Rickettsia rickettsii infection versus mock-inoculated control in tick BME26 cells (Rhipicephalus microplus) at 48 h

BME26 embryonic cells from the cattle tick Rhipicephalus microplus were infected with Rickettsia rickettsii, the agent of Rocky Mountain spotted fever, and compared at 48 hours with cells given a lysate of uninfected cells. At this point the bacteria are in the middle of their exponential growth in the cells. The study links infection to reduced apoptosis of tick cells.

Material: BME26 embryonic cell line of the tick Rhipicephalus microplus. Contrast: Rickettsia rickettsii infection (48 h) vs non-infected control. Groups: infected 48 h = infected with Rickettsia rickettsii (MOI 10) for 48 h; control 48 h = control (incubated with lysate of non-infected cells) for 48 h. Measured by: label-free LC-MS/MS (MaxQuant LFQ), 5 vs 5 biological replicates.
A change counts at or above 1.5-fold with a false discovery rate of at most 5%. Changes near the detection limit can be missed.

Of 772 proteins compared, 11 were higher and 29 lower in “infected 48 h” than in “control 48 h”.

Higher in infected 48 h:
BmE26USP-48595ExtractedCDS[Rhipicephalus (Macrophage migration inhibitory factor)  2×, 5/5 agree
BmE26USP-65666ExtractedCDS[Rhipicephalus (TPA_exp: hypothetical secreted protein 1652 - probable fragment)  2×, 5/5 agree
BmE26USP-60347ExtractedCDS[Rhipicephalus (Unknown product)  1.9×, 5/5 agree
BmE26USP-17911ExtractedCDS[Rhipicephalus (Unknown product)  1.7×, 5/5 agree
BmE26USP-34884ExtractedCDS[Rhipicephalus (tick transposon partial)  1.6×, 5/5 agree
BmE26USP-73785ExtractedCDS[Rhipicephalus (Transcription factor containing NAC and TS-N)  1.6×, 5/5 agree
BmE26USP-65989ExtractedCDS[Rhipicephalus (60S ribosomal protein L14/L17/L23)  1.6×, 5/5 agree
BmE26USP-68301ExtractedCDS[Rhipicephalus (20S proteasome regulatory subunit alpha type PSMA1/PRE5)  1.5×, 5/5 agree
BmE26USP-67195ExtractedCDS[Rhipicephalus (Unknown product)  1.5×, 5/5 agree
BmE26USP-57486ExtractedCDS[Rhipicephalus (small heat shock protein ii)  1.5×, 5/5 agree
BmE26USP-61576ExtractedCDS[Rhipicephalus (THO complex subunit 4 - exon-exon junction complex - nucleolus - catalytic step 2 spliceosome - viral mRNA export from host cell nucleus - positive)  1.5×, 5/5 agree

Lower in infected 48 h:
BmE26USP-146ExtractedCDS[Rhipicephalusmi (low-density lipoprotein receptor-related protein 1b - probable fragment)  3×, 5/5 agree
BmE26USP-73657ExtractedCDS[Rhipicephalus (Non voltage-gated ion channels (DEG/ENaC family))  2.6×, 5/5 agree
BmE26USP-5463ExtractedCDS[Rhipicephalusm (secreted protein)  2.6×, 5/5 agree
BmE26USP-68093ExtractedCDS[Rhipicephalus (Trypsin - probable fragment - signalP detected)  2.6×, 4/4 agree
BmE26USP-4445ExtractedCDS[Rhipicephalusm (Nidogen - probable fragment - signalP detected)  2.5×, 5/5 agree
BmE26USP-SigP-72186SigPeptidesequence[Rh (secreted peptide precursor partial - signalP detected)  2.4×, 5/5 agree
BmE26USP-SigP-3602SigPeptidesequence[Rhi (pancreatic lipase-like enzyme partial - signalP detected)  2.4×, 5/5 agree
BmE26USP-71474ExtractedCDS[Rhipicephalus (Inducible metalloproteinase Ixodes scapularis - signalP detected)  2.3×, 5/5 agree
BmE26USP-SigP-78526SigPeptidesequence[Rh (hypothetical secreted protein 790 - signalP detected)  2.2×, 5/5 agree
BmE26USP-58773ExtractedCDS[Rhipicephalus (Serpin - signalP detected)  2.2×, 5/5 agree
BmE26USP-76952ExtractedCDS[Rhipicephalus (Hemolectin - hemolymph coagulation - chitin binding - cell adhesion - chitin metabolic process - wound healing - melanization defense response)  2×, 5/5 agree
BmE26USP-SigP-63089SigPeptidesequence[Rh (Conserved secreted protein precursor - signalP detected)  2×, 5/5 agree
BmE26USP-68276ExtractedCDS[Rhipicephalus (innexin inx2-like protein)  1.9×, 5/5 agree
BmE26USP-62924ExtractedCDS[Rhipicephalus (Nuclear helicase MOP-3/SNO (DEAD-box superfamily))  1.9×, 5/5 agree
BmE26USP-67745ExtractedCDS[Rhipicephalus (hypothetical secreted protein 790 - signalP detected)  1.8×, 5/5 agree
BmE26USP-5023ExtractedCDS[Rhipicephalusm (Serpin - signalP detected)  1.8×, 5/5 agree
BmE26USP-66219ExtractedCDS[Rhipicephalus (alkaline phosphatase protein partial - signalP detected)  1.8×, 5/5 agree
BmE26USP-77942ExtractedCDS[Rhipicephalus (alpha-macroglobulin Ixodes scapularis - probable fragment - signalP detected)  1.8×, 5/5 agree
BmE26USP-71689ExtractedCDS[Rhipicephalus (Matricellular protein Osteonectin/SPARC/BM-40)  1.8×, 5/5 agree
BmE26USP-65892ExtractedCDS[Rhipicephalus (Serpin - signalP detected)  1.8×, 5/5 agree
BmE26USP-62027ExtractedCDS[Rhipicephalus (secreted glycine-rich protein - signalP detected)  1.7×, 5/5 agree
BmE26USP-60901ExtractedCDS[Rhipicephalus (carboxypeptidase inhibitor precursor - signalP detected)  1.7×, 5/5 agree
BmE26USP-70602ExtractedCDS[Rhipicephalus (Trypsin - probable fragment - signalP detected)  1.7×, 5/5 agree
BmE26USP-SigP-76950SigPeptidesequence[Rh (hypothetical secreted protein precursor)  1.7×, 5/5 agree
BmE26USP-67177ExtractedCDS[Rhipicephalus (transforming growth factor-beta-induced protein ig-h3 - signalP detected)  1.7×, 5/5 agree
BmE26USP-76269ExtractedCDS[Rhipicephalus (glutamate receptor ionotropic n-methyl d-aspartate-associated protein partial - probable fragment)  1.6×, 5/5 agree
BmE26USP-SigP-4632SigPeptidesequence[Rhi (hypothetical secreted protein precursor)  1.6×, 5/5 agree
BmE26USP-64230ExtractedCDS[Rhipicephalus (mitochondrial acyl carrier protein 1 - mitochondrial electron transport)  1.6×, 5/5 agree
BmE26USP-SigP-7998SigPeptidesequence[Rhi  1.6×, 5/5 agree

Decreases are dominated by secreted and extracellular proteins, including several serpins, nidogen, SPARC/osteonectin, hemolectin, an alpha-macroglobulin, trypsin-like proteases and a low-density lipoprotein receptor-related protein. Increases are modest and include macrophage migration inhibitory factor, a 20S proteasome subunit and a small heat shock protein. Protein names derive from automated annotation of tick transcripts.